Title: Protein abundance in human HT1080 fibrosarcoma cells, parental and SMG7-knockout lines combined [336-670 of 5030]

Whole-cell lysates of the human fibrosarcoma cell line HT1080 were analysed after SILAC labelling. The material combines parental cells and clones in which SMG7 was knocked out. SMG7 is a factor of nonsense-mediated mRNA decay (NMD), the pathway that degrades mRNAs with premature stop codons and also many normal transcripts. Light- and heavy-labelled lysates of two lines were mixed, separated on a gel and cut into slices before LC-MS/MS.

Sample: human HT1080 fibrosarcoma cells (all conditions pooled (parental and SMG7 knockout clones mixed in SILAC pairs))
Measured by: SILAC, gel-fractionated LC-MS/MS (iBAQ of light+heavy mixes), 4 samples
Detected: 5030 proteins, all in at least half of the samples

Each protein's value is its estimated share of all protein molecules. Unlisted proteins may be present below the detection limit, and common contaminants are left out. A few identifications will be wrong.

ITGB1 (Integrin beta-1): 0.054%; CDC42 (Cell division control protein 42 homolog): 0.053%; TPM2 (Tropomyosin beta chain): 0.053%; MVP (Major vault protein): 0.052%; UQCRC2 (Cytochrome b-c1 complex subunit 2, mitochondrial): 0.052%; PSMA4 (Proteasome subunit alpha type-4): 0.052%; SNU13 (NHP2-like protein 1): 0.051%; ATP5MG (ATP synthase F(0) complex subunit g, mitochondrial): 0.051%; NUDC (Nuclear migration protein nudC): 0.051%; RNH1 (Ribonuclease inhibitor): 0.05%; HNRNPAB (Heterogeneous nuclear ribonucleoprotein A/B): 0.05%; PSMB3 (Proteasome subunit beta type-3): 0.05%; TXNRD1 (Thioredoxin reductase 1, cytoplasmic): 0.05%; PSMD7 (26S proteasome non-ATPase regulatory subunit 7): 0.05%; KPNB1 (Importin subunit beta-1): 0.05%; RUVBL2 (RuvB-like 2): 0.05%; PSMB5 (Proteasome subunit beta type-5): 0.05%; ERP29 (Endoplasmic reticulum resident protein 29): 0.05%.
NUDT4/NUDT11/NUDT10 (Diphosphoinositol polyphosphate phosphohydrolase 2): 0.05%; HDGF (Hepatoma-derived growth factor): 0.05%; GANAB (Neutral alpha-glucosidase AB): 0.05%; ATP5ME (ATP synthase F(0) complex subunit e, mitochondrial): 0.05%; PSMC4 (26S proteasome regulatory subunit 6B): 0.049%; EIF4H (Eukaryotic translation initiation factor 4H): 0.049%; DAD1 (Dolichyl-diphosphooligosaccharide--protein glycosyltransferase subunit DAD1): 0.049%; RUVBL1 (RuvB-like 1): 0.049%; CANX (Calnexin): 0.049%; GLO1 (Lactoylglutathione lyase): 0.049%; PPP2R1A (Serine/threonine-protein phosphatase 2A 65 kDa regulatory subunit A alpha isoform): 0.049%; RPL36A (Large ribosomal subunit protein eL42): 0.049%; CNN3 (Calponin-3): 0.048%; RPS27L (Ribosomal protein eS27-like): 0.048%; SRSF2 (Serine/arginine-rich splicing factor 2): 0.048%; ATP5F1C (ATP synthase F(1) complex subunit gamma, mitochondrial): 0.048%; CNBP (CCHC-type zinc finger nucleic acid binding protein): 0.048%; HMGA2 (High mobility group protein HMGI-C): 0.048%.
HPCAL1/HPCA (Hippocalcin-like protein 1): 0.048%; CLIC4 (Chloride intracellular channel protein 4): 0.047%; ST13/ST13P5/ST13P4 (Hsc70-interacting protein): 0.047%; CSE1L (Exportin-2): 0.047%; PSMC2 (26S proteasome regulatory subunit 7): 0.047%; MYDGF (Myeloid-derived growth factor): 0.047%; SRSF1 (Serine/arginine-rich splicing factor 1): 0.047%; SRP14 (Signal recognition particle 14 kDa protein): 0.047%; ATP1A1 (Sodium/potassium-transporting ATPase subunit alpha-1): 0.047%; PNP (Purine nucleoside phosphorylase): 0.047%; HSPA1B/HSPA1A (Heat shock 70 kDa protein 1B): 0.047%; EIF3F (Eukaryotic translation initiation factor 3 subunit F): 0.047%; PPA1 (Inorganic pyrophosphatase): 0.046%; TRIM28 (Transcription intermediary factor 1-beta): 0.046%; RBMX (RNA-binding motif protein, X chromosome): 0.046%; IQGAP1 (Ras GTPase-activating-like protein IQGAP1): 0.046%; RCN1 (Reticulocalbin-1): 0.045%; HNRNPM (Heterogeneous nuclear ribonucleoprotein M): 0.045%.
RAB11B (Ras-related protein Rab-11B): 0.045%; BSG (Basigin): 0.045%; KHDRBS1 (KH domain-containing, RNA-binding, signal transduction-associated protein 1): 0.045%; HNRNPA0 (Heterogeneous nuclear ribonucleoprotein A0): 0.045%; PDIA4 (Protein disulfide-isomerase A4): 0.045%; HK1 (Hexokinase-1): 0.045%; PSMC6 (26S proteasome regulatory subunit 10B): 0.044%; PSMC5 (26S proteasome regulatory subunit 8): 0.044%; GNAI2 (Guanine nucleotide-binding protein G(i) subunit alpha-2): 0.044%; SOD2 (Superoxide dismutase [Mn], mitochondrial): 0.044%; TXNL1 (Thioredoxin-like protein 1): 0.044%; PSMD2 (26S proteasome non-ATPase regulatory subunit 2): 0.043%; UQCRC1 (Cytochrome b-c1 complex subunit 1, mitochondrial): 0.043%; HNRNPDL (Heterogeneous nuclear ribonucleoprotein D-like): 0.043%; PSMB6 (Proteasome subunit beta type-6): 0.043%; GNG12 (Guanine nucleotide-binding protein G(I)/G(S)/G(O) subunit gamma-12): 0.043%; RAB14 (Ras-related protein Rab-14): 0.043%; PDAP1 (28 kDa heat- and acid-stable phosphoprotein): 0.043%.
EFHD2 (EF-hand domain-containing protein D2): 0.042%; C1QBP (Complement component 1 Q subcomponent-binding protein, mitochondrial): 0.042%; SERPINH1 (Serpin H1): 0.042%; ATP5PD (ATP synthase peripheral stalk subunit d, mitochondrial): 0.042%; TLN1 (Talin-1): 0.042%; ATIC (Bifunctional purine biosynthesis protein ATIC): 0.042%; ELAVL1 (ELAV-like protein 1): 0.042%; SEC61B (Protein transport protein Sec61 subunit beta): 0.042%; MANF (Mesencephalic astrocyte-derived neurotrophic factor): 0.042%; SEPTIN7 (Septin-7): 0.042%; MTPN (Myotrophin): 0.041%; RAP1B/RAP1BL (Ras-related protein Rap-1b): 0.041%; ATP5PB (ATP synthase peripheral stalk subunit b, mitochondrial): 0.041%; DDOST (Dolichyl-diphosphooligosaccharide--protein glycosyltransferase 48 kDa subunit): 0.041%; ATP1B3 (Sodium/potassium-transporting ATPase subunit beta-3): 0.041%; STRAP (Serine-threonine kinase receptor-associated protein): 0.041%; KRT18 (Keratin, type I cytoskeletal 18): 0.041%; ATP5MK (ATP synthase F(0) complex subunit k, mitochondrial): 0.041%.
PLIN3 (Perilipin-3): 0.041%; UBE2D3 (Ubiquitin-conjugating enzyme E2 D3): 0.041%; PSME1 (Proteasome activator complex subunit 1): 0.041%; VCL (Vinculin): 0.04%; COX6C (Cytochrome c oxidase subunit 6C): 0.04%; VAPA (Vesicle-associated membrane protein-associated protein A): 0.04%; SLIRP (SRA stem-loop-interacting RNA-binding protein, mitochondrial): 0.04%; CYB5B (Cytochrome b5 type B): 0.04%; EIF3I (Eukaryotic translation initiation factor 3 subunit I): 0.04%; RAC1 (Ras-related C3 botulinum toxin substrate 1): 0.039%; ETFB (Electron transfer flavoprotein subunit beta): 0.039%; ATP5MF (ATP synthase F(0) complex subunit f, mitochondrial): 0.039%; RARS1 (Arginine--tRNA ligase, cytoplasmic): 0.039%; SNRPG/SNRPGP15 (Small nuclear ribonucleoprotein G): 0.039%; BAX (Apoptosis regulator BAX): 0.039%; RBBP7 (Histone-binding protein RBBP7): 0.039%; EIF1 (Eukaryotic translation initiation factor 1): 0.038%; SEPTIN2 (Septin-2): 0.038%.
RAB1B (Ras-related protein Rab-1B): 0.038%; UBA1 (Ubiquitin-like modifier-activating enzyme 1): 0.038%; TARS1 (Threonine--tRNA ligase 1, cytoplasmic): 0.038%; ACAT2 (Acetyl-CoA acetyltransferase, cytosolic): 0.037%; ILF3 (Interleukin enhancer-binding factor 3): 0.037%; TUBA1A (Tubulin alpha-1A chain): 0.037%; FEN1 (Flap endonuclease 1): 0.037%; PSME3 (Proteasome activator complex subunit 3): 0.037%; ACTB (Actin, cytoplasmic 1): 0.037%; COPZ1 (Coatomer subunit zeta-1): 0.037%; SAR1A (Small COPII coat GTPase SAR1A): 0.036%; SRSF5 (Serine/arginine-rich splicing factor 5): 0.036%; TMEM33 (Transmembrane protein 33): 0.036%; DHX9 (ATP-dependent RNA helicase A): 0.036%; PSME2 (Proteasome activator complex subunit 2): 0.036%; ARPC1B (Actin-related protein 2/3 complex subunit 1B): 0.036%; PRMT1 (Protein arginine N-methyltransferase 1): 0.036%; PRPF19 (Pre-mRNA-processing factor 19): 0.036%.
PSMA2 (Proteasome subunit alpha type-2): 0.036%; TUBA4A (Tubulin alpha-4A chain): 0.035%; RAB10 (Ras-related protein Rab-10): 0.035%; SSB (Lupus La protein): 0.035%; RPN2 (Dolichyl-diphosphooligosaccharide--protein glycosyltransferase subunit 2): 0.035%; GLUD1/GLUD2 (Glutamate dehydrogenase 1, mitochondrial): 0.035%; TRA2B (Transformer-2 protein homolog beta): 0.035%; RAB6A (Ras-related protein Rab-6A): 0.035%; UBE2M (NEDD8-conjugating enzyme Ubc12): 0.035%; MAT2A (S-adenosylmethionine synthase isoform type-2): 0.034%; EIF4G1 (Eukaryotic translation initiation factor 4 gamma 1): 0.034%; TMED10 (Transmembrane emp24 domain-containing protein 10): 0.034%; RBX1 (E3 ubiquitin-protein ligase RBX1): 0.034%; PSMC1 (26S proteasome regulatory subunit 4): 0.034%; VAT1 (Synaptic vesicle membrane protein VAT-1 homolog): 0.034%; RAB2A (Ras-related protein Rab-2A): 0.034%; ARCN1 (Coatomer subunit delta): 0.034%; DAZAP1 (DAZ-associated protein 1): 0.034%.
MAGEB2 (Melanoma-associated antigen B2): 0.034%; EIF2S1 (Eukaryotic translation initiation factor 2 subunit 1): 0.034%; VDAC3 (Non-selective voltage-gated ion channel VDAC3): 0.034%; NAP1L4 (Nucleosome assembly protein 1-like 4): 0.034%; KRT8 (Keratin, type II cytoskeletal 8): 0.034%; EIF3E (Eukaryotic translation initiation factor 3 subunit E): 0.034%; FBL (rRNA 2'-O-methyltransferase fibrillarin): 0.033%; SARNP (SAP domain-containing ribonucleoprotein): 0.033%; UBE2V1 (Ubiquitin-conjugating enzyme E2 variant 1): 0.033%; DNAJA1 (DnaJ homolog subfamily A member 1): 0.033%; ANXA6 (Annexin A6): 0.033%; SFXN3 (Sideroflexin-3): 0.033%; KHSRP (Far upstream element-binding protein 2): 0.033%; SEPTIN11 (Septin-11): 0.033%; ACLY (ATP-citrate synthase): 0.033%; ALYREF (THO complex subunit 4): 0.033%; BTF3 (Transcription factor BTF3): 0.033%; ELOC (Elongin-C): 0.033%.
ITPA (Inosine triphosphate pyrophosphatase): 0.033%; AK2 (Adenylate kinase 2, mitochondrial): 0.032%; SCRN1 (Secernin-1): 0.032%; MACROH2A1 (Core histone macro-H2A.1): 0.032%; NPC2 (NPC intracellular cholesterol transporter 2): 0.032%; AHSA1 (Activator of 90 kDa heat shock protein ATPase homolog 1): 0.032%; MATR3 (Matrin-3): 0.032%; REEP5 (Receptor expression-enhancing protein 5): 0.032%; EIF3G (Eukaryotic translation initiation factor 3 subunit G): 0.032%; DDX3X (ATP-dependent RNA helicase DDX3X): 0.031%; ARPC1A (Actin-related protein 2/3 complex subunit 1A): 0.031%; HSPA4 (Heat shock 70 kDa protein 4): 0.031%; OAT (Ornithine aminotransferase, mitochondrial): 0.031%; EIF3K (Eukaryotic translation initiation factor 3 subunit K): 0.031%; SNRPA1 (U2 small nuclear ribonucleoprotein A'): 0.031%; APRT (Adenine phosphoribosyltransferase): 0.031%; MTCH2 (Mitochondrial carrier homolog 2): 0.031%; GLRX3 (Glutaredoxin-3): 0.031%.
BCAP31 (B-cell receptor-associated protein 31): 0.031%; U2AF1 (Splicing factor U2AF 35 kDa subunit): 0.031%; AIMP1 (Aminoacyl tRNA synthase complex-interacting multifunctional protein 1): 0.031%; ETFA (Electron transfer flavoprotein subunit alpha, mitochondrial): 0.03%; EZR (Ezrin): 0.03%; COX4I1 (Cytochrome c oxidase subunit 4 isoform 1, mitochondrial): 0.03%; HNRNPH3 (Heterogeneous nuclear ribonucleoprotein H3): 0.03%; VASP (Vasodilator-stimulated phosphoprotein): 0.03%; PSMD3 (26S proteasome non-ATPase regulatory subunit 3): 0.03%; OLA1 (Obg-like ATPase 1): 0.03%; ANXA7 (Annexin A7): 0.03%; PAFAH1B1 (Platelet-activating factor acetylhydrolase IB subunit beta): 0.03%; EIF4E (Eukaryotic translation initiation factor 4E): 0.03%; FLNB (Filamin-B): 0.03%; EIF3L (Eukaryotic translation initiation factor 3 subunit L): 0.03%; DYNC1H1 (Cytoplasmic dynein 1 heavy chain 1): 0.03%; NUTF2 (Nuclear transport factor 2): 0.029%; HLA-A (HLA class I histocompatibility antigen, A alpha chain): 0.029%.
MT-CO2 (Cytochrome c oxidase subunit 2): 0.029%; ATP6V1A (V-type proton ATPase catalytic subunit A): 0.029%; GNPDA1 (Glucosamine-6-phosphate deaminase 1): 0.029%; SFN (14-3-3 protein sigma): 0.029%; SPCS1 (Signal peptidase complex subunit 1): 0.029%; SND1 (Staphylococcal nuclease domain-containing protein 1): 0.029%; PGRMC1 (Membrane-associated progesterone receptor component 1): 0.029%; CFL2 (Cofilin-2): 0.029%; YARS1 (Tyrosine--tRNA ligase, cytoplasmic): 0.029%; CPNE1 (Copine-1): 0.029%; SNRPA (U1 small nuclear ribonucleoprotein A): 0.029%; SNRPF (Small nuclear ribonucleoprotein F): 0.029%; DPYSL2 (Dihydropyrimidinase-related protein 2): 0.028%; APMAP (Adipocyte plasma membrane-associated protein): 0.028%; BANF1 (Barrier-to-autointegration factor): 0.028%; SNX3 (Sorting nexin-3): 0.028%; SNRPB/SNRPN (Small nuclear ribonucleoprotein-associated proteins B and B'): 0.028%; PSMC3 (26S proteasome regulatory subunit 6A): 0.028%.
ARPC5 (Actin-related protein 2/3 complex subunit 5): 0.028%; TWF2 (Twinfilin-2): 0.028%; CAPN2 (Calpain-2 catalytic subunit): 0.028%; EIF5 (Eukaryotic translation initiation factor 5): 0.028%; DCTN2 (Dynactin subunit 2): 0.028%; UBE2L3 (Ubiquitin-conjugating enzyme E2 L3): 0.028%; OTUB1 (Ubiquitin thioesterase OTUB1): 0.028%; ZYX (Zyxin): 0.028%; HSP90AB2P (Putative heat shock protein HSP 90-beta 2): 0.028%; EIF4A3 (Eukaryotic initiation factor 4A-III): 0.028%; GNB2 (Guanine nucleotide-binding protein G(I)/G(S)/G(T) subunit beta-2): 0.027%; RAD23B (UV excision repair protein RAD23 homolog B): 0.027%; ANXA4 (Annexin A4): 0.027%; HARS1 (Histidine--tRNA ligase, cytoplasmic): 0.027%; PLS3 (Plastin-3): 0.027%; ACTR1A (Alpha-centractin): 0.027%; PSMD13 (26S proteasome non-ATPase regulatory subunit 13): 0.027%; NCEH1 (Neutral cholesterol ester hydrolase 1): 0.027%.
TPD52L2 (Tumor protein D54): 0.027%; PSMD12 (26S proteasome non-ATPase regulatory subunit 12): 0.027%; HSD17B10 (3-hydroxyacyl-CoA dehydrogenase type-2): 0.027%; CHP1 (Calcineurin B homologous protein 1): 0.027%; SUB1 (Activated RNA polymerase II transcriptional coactivator p15): 0.027%; STOML2 (Stomatin-like protein 2, mitochondrial): 0.027%; TXNDC17 (Thioredoxin domain-containing protein 17): 0.027%; KARS1 (Lysine--tRNA ligase): 0.027%; KPNA4 (Importin subunit alpha-3): 0.027%; IDH1 (Isocitrate dehydrogenase [NADP] cytoplasmic): 0.026%; SNRNP70 (U1 small nuclear ribonucleoprotein 70 kDa): 0.026%; PSMD14 (26S proteasome non-ATPase regulatory subunit 14): 0.026%; PFDN4 (Prefoldin subunit 4): 0.026%; RANGAP1 (Ran GTPase-activating protein 1): 0.026%; SRP9 (Signal recognition particle 9 kDa protein): 0.026%; DYNLL1 (Dynein light chain 1, cytoplasmic): 0.026%; PSMD6 (26S proteasome non-ATPase regulatory subunit 6): 0.026%; ACADVL (Very long-chain specific acyl-CoA dehydrogenase, mitochondrial): 0.026%.
PSMD8 (26S proteasome non-ATPase regulatory subunit 8): 0.026%; HADHB (Trifunctional enzyme subunit beta, mitochondrial): 0.026%; UBE2I (SUMO-conjugating enzyme UBC9): 0.025%; POTEI/POTEJ (POTE ankyrin domain family member I): 0.025%; LSM3 (U6 snRNA-associated Sm-like protein LSm3): 0.025%; ADH5 (Alcohol dehydrogenase class-3): 0.025%; ERO1A (ERO1-like protein alpha): 0.025%; SRI (Sorcin): 0.025%; PPP2CA (Serine/threonine-protein phosphatase 2A catalytic subunit alpha isoform): 0.025%; ARF6 (ADP-ribosylation factor 6): 0.025%; NAMPT (Nicotinamide phosphoribosyltransferase): 0.025%; MT-ATP6 (ATP synthase F(0) complex subunit a): 0.025%; SRPRB (Signal recognition particle receptor subunit beta): 0.025%; CALD1 (Caldesmon): 0.025%; BZW1 (eIF5-mimic protein 2): 0.025%; PRKDC (DNA-dependent protein kinase catalytic subunit): 0.025%; RCC1 (Regulator of chromosome condensation): 0.025%; PAFAH1B2 (Platelet-activating factor acetylhydrolase IB subunit alpha2): 0.025%.
EIF3D (Eukaryotic translation initiation factor 3 subunit D): 0.024%; MAP1LC3B/MAP1LC3B2 (Microtubule-associated protein 1 light chain 3 beta): 0.024%; TUBA1C (Tubulin alpha-1C chain): 0.024%; RSL1D1 (Ribosomal L1 domain-containing protein 1): 0.024%; ANP32E (Acidic leucine-rich nuclear phosphoprotein 32 family member E): 0.024%; PEA15 (Astrocytic phosphoprotein PEA-15): 0.024%; GARS1 (Glycine--tRNA ligase): 0.024%; EIF3A (Eukaryotic translation initiation factor 3 subunit A): 0.024%; ACAT1 (Acetyl-CoA acetyltransferase, mitochondrial): 0.024%; TOMM40 (Mitochondrial import receptor subunit TOM40 homolog): 0.024%; CDK1 (Cyclin-dependent kinase 1): 0.024%; EIF2A (Eukaryotic translation initiation factor 2A): 0.024%; YWHAH (14-3-3 protein eta): 0.024%; CNN2 (Calponin-2): 0.024%; TRIM4 (E3 ubiquitin-protein ligase TRIM4): 0.024%; CBX5 (Chromobox protein homolog 5): 0.024%; CTTN (Src substrate cortactin): 0.024%; ABHD14B (Putative protein-lysine deacylase ABHD14B): 0.024%.
EMD (Emerin): 0.023%; FH (Fumarate hydratase, mitochondrial): 0.023%; LGALS3 (Galectin-3): 0.023%; TUBB8 (Tubulin beta-8 chain): 0.023%; COPE (Coatomer subunit epsilon): 0.023%; TMX1 (Thioredoxin-related transmembrane protein 1): 0.023%; NAA50 (N-alpha-acetyltransferase 50): 0.023%; CORO1B (Coronin-1B): 0.023%; EIF2S2 (Eukaryotic translation initiation factor 2 subunit 2): 0.023%; PDLIM7 (PDZ and LIM domain protein 7): 0.023%; PSMB4 (Proteasome subunit beta type-4): 0.023%; MPDU1 (Mannose-P-dolichol utilization defect 1 protein): 0.023%; PGLS (6-phosphogluconolactonase): 0.023%; LMNB1 (Lamin-B1): 0.023%; DNPH1 (5-hydroxymethyl-dUMP N-hydrolase): 0.023%; ABCE1 (ATP-binding cassette sub-family E member 1): 0.023%; TMEM109 (Voltage-gated monoatomic cation channel TMEM109): 0.023%; DYNLRB1 (Dynein light chain roadblock-type 1): 0.023%.
FHL1 (Four and a half LIM domains protein 1): 0.023%; NUDT21 (Cleavage and polyadenylation specificity factor subunit 5): 0.023%; HMOX1 (Heme oxygenase 1): 0.023%; ESD (S-formylglutathione hydrolase): 0.023%; DARS1 (Aspartate--tRNA ligase, cytoplasmic): 0.022%; SLC25A11 (Mitochondrial 2-oxoglutarate/malate carrier protein): 0.022%; RALA (Ras-related protein Ral-A): 0.022%; RPL22L1 (Ribosomal protein eL22-like): 0.022%; CPNE3 (Copine-3): 0.022%; HSPH1 (Heat shock protein 105 kDa): 0.022%; COX5B (Cytochrome c oxidase subunit 5B, mitochondrial): 0.022%; SFXN1 (Sideroflexin-1): 0.022%; UQCRB (Cytochrome b-c1 complex subunit 7): 0.022%; ARHGAP1 (Rho GTPase-activating protein 1): 0.022%; SURF4 (Surfeit locus protein 4): 0.022%; SEC22B (Vesicle-trafficking protein SEC22b): 0.022%; ALDOC (Fructose-bisphosphate aldolase C): 0.022%; DLD (Dihydrolipoyl dehydrogenase, mitochondrial): 0.022%.
AK1 (Adenylate kinase isoenzyme 1): 0.021%; TMED9 (Transmembrane emp24 domain-containing protein 9): 0.021%; GSR (Glutathione reductase, mitochondrial): 0.021%; GART (Trifunctional purine biosynthetic protein adenosine-3): 0.021%; PEPD (Xaa-Pro dipeptidase): 0.021%; MGST1 (Microsomal glutathione S-transferase 1): 0.021%; DDX21 (Nucleolar RNA helicase 2): 0.021%; TARDBP (TAR DNA-binding protein 43): 0.021%; RBBP4 (Histone-binding protein RBBP4): 0.021%; PTMA (Prothymosin alpha): 0.021%; AKR1C3 (Aldo-keto reductase family 1 member C3): 0.021%.